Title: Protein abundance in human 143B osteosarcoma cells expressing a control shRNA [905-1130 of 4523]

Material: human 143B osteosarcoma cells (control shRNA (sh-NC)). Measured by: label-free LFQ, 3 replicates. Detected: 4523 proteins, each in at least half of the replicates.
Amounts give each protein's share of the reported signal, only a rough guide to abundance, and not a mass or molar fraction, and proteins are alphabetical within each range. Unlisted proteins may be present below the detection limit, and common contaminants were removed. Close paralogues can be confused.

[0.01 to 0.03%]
Gene	Accession	Name
AAMP	Q13685	Angio-associated migratory cell protein
ACAD9	Q9H845	Complex I assembly factor ACAD9, mitochondrial
ACSL4	O60488	Long-chain-fatty-acid--CoA ligase 4
ACTL6A	O96019	Actin-like protein 6A
ADK	P55263	Adenosine kinase
AHCYL1/AHCYL2	O43865	S-adenosylhomocysteine hydrolase-like protein 1
AIMP2	Q13155	Aminoacyl tRNA synthase complex-interacting multifunctional protein 2
AK3	Q9UIJ7	GTP:AMP phosphotransferase AK3, mitochondrial
ALDH9A1	P49189	4-trimethylaminobutyraldehyde dehydrogenase
APEH	P13798	Acylamino-acid-releasing enzyme
ARHGAP1	Q07960	Rho GTPase-activating protein 1
ARL3	P36405	ADP-ribosylation factor-like protein 3
ARPC1A	Q92747	Actin-related protein 2/3 complex subunit 1A
ARPC5L	Q9BPX5	Actin-related protein 2/3 complex subunit 5-like protein
ASNS	P08243	Asparagine synthetase [glutamine-hydrolyzing]
ASPM	Q8IZT6	Abnormal spindle-like microcephaly-associated protein
ATP5ME	P56385	ATP synthase F(0) complex subunit e, mitochondrial
ATP5MK	Q96IX5	ATP synthase F(0) complex subunit k, mitochondrial
BAZ1B	Q9UIG0	Tyrosine-protein kinase BAZ1B
C7orf50	C7orf50	
CA2	P00918	Carbonic anhydrase 2
CARS1	P49589	Cysteine--tRNA ligase, cytoplasmic
CBX5	P45973	Chromobox protein homolog 5
CCAR2	Q8N163	Cell cycle and apoptosis regulator protein 2
CHCHD3	Q9NX63	MICOS complex subunit MIC19
CHD4	Q14839	Chromodomain-helicase-DNA-binding protein 4
COA7	Q96BR5	Cytochrome c oxidase assembly factor 7
COMMD8	Q9NX08	COMM domain-containing protein 8
COPG1	Q9Y678	Coatomer subunit gamma-1
CPNE3	O75131	Copine-3
CPOX	P36551	Oxygen-dependent coproporphyrinogen-III oxidase, mitochondrial
CPSF6	Q16630	Cleavage and polyadenylation specificity factor subunit 6
CTNNA1	P35221	Catenin alpha-1
CYB5B	O43169	Cytochrome b5 type B
DARS2	Q6PI48	Aspartate--tRNA ligase, mitochondrial
DCTN3	O75935	Dynactin subunit 3
DDX31	Q9H8H2	ATP-dependent DNA helicase DDX31
DDX3X/DDX3Y	O00571	ATP-dependent RNA helicase DDX3X
DDX46	Q7L014	Probable ATP-dependent RNA helicase DDX46
DFFA	O00273	DNA fragmentation factor subunit alpha
DHRS4	Q9BTZ2	Dehydrogenase/reductase SDR family member 4
DNAJB11	Q9UBS4	DnaJ homolog subfamily B member 11
DNAJC8	O75937	DnaJ homolog subfamily C member 8
DNAJC9	Q8WXX5	DnaJ homolog subfamily C member 9
DOHH	Q9BU89	Deoxyhypusine hydroxylase
DPYSL3	Q14195	Dihydropyrimidinase-related protein 3
DRG1	Q9Y295	Developmentally-regulated GTP-binding protein 1
EDF1	O60869	Endothelial differentiation-related factor 1
EIF2A	Q9BY44	Eukaryotic translation initiation factor 2A
EIF2B3	Q9NR50	Translation initiation factor eIF2B subunit gamma
EIF3G	O75821	Eukaryotic translation initiation factor 3 subunit G
EIF3M	Q7L2H7	Eukaryotic translation initiation factor 3 subunit M
EIF5B	O60841	Eukaryotic translation initiation factor 5B
ELOC	Q15369	Elongin-C
ERO1A	Q96HE7	ERO1-like protein alpha
ERRFI1	Q9UJM3	ERBB receptor feedback inhibitor 1
EXOSC7	Q15024	Exosome complex component RRP42
FAM120A	Q9NZB2	Constitutive coactivator of PPAR-gamma-like protein 1
FAM136A	Q96C01	Protein FAM136A
FARSA	Q9Y285	Phenylalanine--tRNA ligase alpha subunit
FHL1	Q13642	Four and a half LIM domains protein 1
FIP1L1	Q6UN15	Pre-mRNA 3'-end-processing factor FIP1
FOSL1	P15407	Fos-related antigen 1
GCN1	Q92616	Stalled ribosome sensor GCN1
GEMIN4	P57678	Gem-associated protein 4
GFPT1	Q06210	Glutamine--fructose-6-phosphate aminotransferase [isomerizing] 1
GLRX3	O76003	Glutaredoxin-3
GLS	O94925	Glutaminase kidney isoform, mitochondrial
GNB2	P62879	Guanine nucleotide-binding protein G(I)/G(S)/G(T) subunit beta-2
GRB2	P62993	Growth factor receptor-bound protein 2
GRHPR	Q9UBQ7	Glyoxylate reductase/hydroxypyruvate reductase
GSTM1	P09488	Glutathione S-transferase Mu 1
GTPBP4	Q9BZE4	GTP-binding protein 4
HACD3	Q9P035	Very-long-chain (3R)-3-hydroxyacyl-CoA dehydratase 3
HADHB	P55084	Trifunctional enzyme subunit beta, mitochondrial
HBS1L	Q9Y450	HBS1-like protein
HDLBP	Q00341	Vigilin
HM13	Q8TCT9	Signal peptide peptidase
HMGB2	P26583	High mobility group protein B2
HMGB3	O15347	High mobility group protein B3
HMGN3	Q15651	High mobility group nucleosome-binding domain-containing protein 3
HNRNPUL1	Q9BUJ2	Heterogeneous nuclear ribonucleoprotein U-like protein 1
HNRNPUL2	Q1KMD3	Heterogeneous nuclear ribonucleoprotein U-like protein 2
HP1BP3	Q5SSJ5	Heterochromatin protein 1-binding protein 3
IARS1	P41252	Isoleucine--tRNA ligase, cytoplasmic
IGF2BP3	O00425	Insulin-like growth factor 2 mRNA-binding protein 3
IVD	P26440	Isovaleryl-CoA dehydrogenase, mitochondrial
JAGN1	Q8N5M9	Protein jagunal homolog 1
KPNA3	O00505	Importin subunit alpha-4
KPNA4	O00629	Importin subunit alpha-3
KTN1	Q86UP2	Kinectin
LAP3	P28838	Cytosol aminopeptidase
LASP1	Q14847	LIM and SH3 domain protein 1
LMNB2	Q03252	Lamin-B2
LONP1	P36776	Lon protease homolog, mitochondrial
LRRFIP1	Q32MZ4	Leucine-rich repeat flightless-interacting protein 1
LSM6	P62312	U6 snRNA-associated Sm-like protein LSm6
LTA4H	P09960	Leukotriene A-4 hydrolase
MACROH2A1	O75367	Core histone macro-H2A.1
MANF	P55145	Mesencephalic astrocyte-derived neurotrophic factor
MAP2K1	Q02750	Dual specificity mitogen-activated protein kinase kinase 1
MARS1	P56192	Methionine--tRNA ligase, cytoplasmic
MIX23	Q4VC31	Protein MIX23
MMP1	P03956	Interstitial collagenase
MPDU1	O75352	Mannose-P-dolichol utilization defect 1 protein
MPRIP	Q6WCQ1	Myosin phosphatase Rho-interacting protein
MRPL20	Q9BYC9	Large ribosomal subunit protein bL20m
MRPL43	Q8N983	Large ribosomal subunit protein mL43
MT2A/MT1X/MT1G	P02795	Metallothionein-2
MTA2	O94776	Metastasis-associated protein MTA2
MTHFD2	P13995	Bifunctional methylenetetrahydrofolate dehydrogenase/cyclohydrolase, mitochondrial
MTPN	P58546	Myotrophin
NAA10	P41227	N-alpha-acetyltransferase 10
NAA50	Q9GZZ1	N-alpha-acetyltransferase 50
NDUFA10	O95299	NADH dehydrogenase [ubiquinone] 1 alpha subcomplex subunit 10, mitochondrial
NDUFA5	Q16718	NADH dehydrogenase [ubiquinone] 1 alpha subcomplex subunit 5
NDUFS3	O75489	NADH dehydrogenase [ubiquinone] iron-sulfur protein 3, mitochondrial
NEDD8	Q15843	Ubiquitin-like protein NEDD8
NIBAN2	Q96TA1	Protein Niban 2
NMD3	Q96D46	60S ribosomal export protein NMD3
NPEPPS	P55786	Puromycin-sensitive aminopeptidase
NUCB2	P80303	Nucleobindin-2
NUMA1	Q14980	Nuclear mitotic apparatus protein 1
NUP62	P37198	Nuclear pore glycoprotein p62
NXF1	Q9UBU9	Nuclear RNA export factor 1
OGDH	Q02218	2-oxoglutarate dehydrogenase complex component E1
PBRM1	Q86U86	Protein polybromo-1
PCMT1	P22061	Protein-L-isoaspartate(D-aspartate) O-methyltransferase
PDCD10	Q9BUL8	Programmed cell death protein 10
PDCD6IP	Q8WUM4	Programmed cell death 6-interacting protein
PDHB	P11177	Pyruvate dehydrogenase E1 component subunit beta, mitochondrial
PEBP1	P30086	Phosphatidylethanolamine-binding protein 1
PEPD	P12955	Xaa-Pro dipeptidase
PGRMC1	O00264	Membrane-associated progesterone receptor component 1
PITPNA	Q00169	Phosphatidylinositol transfer protein alpha isoform
PLOD1	Q02809	Procollagen-lysine,2-oxoglutarate 5-dioxygenase 1
POFUT1	Q9H488	GDP-fucose protein O-fucosyltransferase 1
PPP1R12A	O14974	Protein phosphatase 1 regulatory subunit 12A
PPP2R2A	P63151	Serine/threonine-protein phosphatase 2A 55 kDa regulatory subunit B alpha isoform
PPP5C	P53041	Serine/threonine-protein phosphatase 5
PRDX2	P32119	Peroxiredoxin-2
PRPF6	O94906	Pre-mRNA-processing factor 6
PRPS2	P11908	Ribose-phosphate pyrophosphokinase 2
PRRC2C	Q9Y520	Protein PRRC2C
PSMD14	O00487	26S proteasome non-ATPase regulatory subunit 14
PSMD3	O43242	26S proteasome non-ATPase regulatory subunit 3
PSMD8	P48556	26S proteasome non-ATPase regulatory subunit 8
PSPC1	Q8WXF1	Paraspeckle component 1
PTRH2	Q9Y3E5	Peptidyl-tRNA hydrolase 2, mitochondrial
PXN	P49023	Paxillin
PYCR1	P32322	Pyrroline-5-carboxylate reductase 1, mitochondrial
PYGL	P06737	Glycogen phosphorylase, liver form
RAE1	P78406	mRNA export factor RAE1
RANBP2	P49792	E3 SUMO-protein ligase RanBP2
RANGAP1	P46060	Ran GTPase-activating protein 1
RBM25	P49756	RNA-binding protein 25
RBM4	Q9BWF3	RNA-binding protein 4
RDH11	Q8TC12	Retinol dehydrogenase 11
RHOG	P84095	Rho-related GTP-binding protein RhoG
RPA1	P27694	Replication protein A 70 kDa DNA-binding subunit
RPA2	P15927	Replication protein A 32 kDa subunit
RRP9	O43818	U3 small nucleolar RNA-interacting protein 2
SAE1	Q9UBE0	SUMO-activating enzyme subunit 1
SAFB	Q15424	Scaffold attachment factor B1
SARNP	P82979	SAP domain-containing ribonucleoprotein
SCLY	Q96I15	Selenocysteine lyase
SCP2	P22307	Sterol carrier protein 2
SEC23B	Q15437	Protein transport protein Sec23B
SEC23IP	Q9Y6Y8	SEC23-interacting protein
SEC61B	P60468	Protein transport protein Sec61 subunit beta
SEPTIN11	Q9NVA2	Septin-11
SF3A2	Q15428	Splicing factor 3A subunit 2
SFXN3	Q9BWM7	Sideroflexin-3
SLC16A1	P53985	Monocarboxylate transporter 1
SLC39A14	Q15043	Metal cation symporter ZIP14
SLC3A2	P08195	Amino acid transporter heavy chain SLC3A2
SMARCA5	O60264	SWI/SNF-related matrix-associated actin-dependent regulator of chromatin subfamily A member 5
SMCHD1	A6NHR9	Structural maintenance of chromosomes flexible hinge domain-containing protein 1
SNRPB2	P08579	U2 small nuclear ribonucleoprotein B''
SNRPF	P62306	Small nuclear ribonucleoprotein F
SNW1	Q13573	SNW domain-containing protein 1
SOD1	P00441	Superoxide dismutase [Cu-Zn]
SPCS3	P61009	Signal peptidase complex subunit 3
SRI	P30626	Sorcin
SRM	P19623	Spermidine synthase
SRRT	Q9BXP5	Serrate RNA effector molecule homolog
SSBP1	Q04837	Single-stranded DNA-binding protein, mitochondrial
SUCLG2	Q96I99	Succinate--CoA ligase [GDP-forming] subunit beta, mitochondrial
SUPT5H	O00267	Transcription elongation factor SPT5
SUPV3L1	Q8IYB8	ATP-dependent RNA helicase SUPV3L1, mitochondrial
TBC1D4	O60343	TBC1 domain family member 4
TBL3	Q12788	Transducin beta-like protein 3
TEX10	Q9NXF1	Testis-expressed protein 10
THOC3	Q96J01	THO complex subunit 3
TIAL1	Q01085	Nucleolysin TIAR
TIMM9	Q9Y5J7	Mitochondrial import inner membrane translocase subunit Tim9
TIPRL	O75663	TIP41-like protein
TLE3	Q04726	Transducin-like enhancer protein 3
TMED2	Q15363	Transmembrane emp24 domain-containing protein 2
TMED7	Q9Y3B3	Transmembrane emp24 domain-containing protein 7
TOMM70	O94826	Mitochondrial import receptor subunit TOM70
TPR	P12270	Nucleoprotein TPR
TRIP13	Q15645	Pachytene checkpoint protein 2 homolog
TRMT5	Q32P41	tRNA (guanine(37)-N(1))-methyltransferase
TRNT1	Q96Q11	CCA tRNA nucleotidyltransferase 1, mitochondrial
TXNL1	O43396	Thioredoxin-like protein 1
U2SURP	O15042	U2 snRNP-associated SURP motif-containing protein
UBE2M	P61081	NEDD8-conjugating enzyme Ubc12
UBE2N/UBE2NL	P61088	Ubiquitin-conjugating enzyme E2 N
UBE4B	O95155	Ubiquitin conjugation factor E4 B
UBR4	Q5T4S7	E3 ubiquitin-protein ligase UBR4
UMPS	P11172	Uridine 5'-monophosphate synthase
UQCRB	P14927	Cytochrome b-c1 complex subunit 7
UQCRH	P07919	Cytochrome b-c1 complex subunit 6, mitochondrial
UROD	P06132	Uroporphyrinogen decarboxylase
USP14	P54578	Ubiquitin carboxyl-terminal hydrolase 14
USP5	P45974	Ubiquitin carboxyl-terminal hydrolase 5
UTRN	P46939	Utrophin
VAMP2	P63027	Vesicle-associated membrane protein 2
VDAC3	Q9Y277	Non-selective voltage-gated ion channel VDAC3
YBX3	P16989	Y-box-binding protein 3
YKT6	O15498	Synaptobrevin homolog YKT6
YTHDF1	Q9BYJ9	YTH domain-containing family protein 1
ZC3HAV1	Q7Z2W4	Zinc finger CCCH-type antiviral protein 1
ZCCHC8	Q6NZY4	Zinc finger CCHC domain-containing protein 8
ZMPSTE24	O75844	CAAX prenyl protease 1 homolog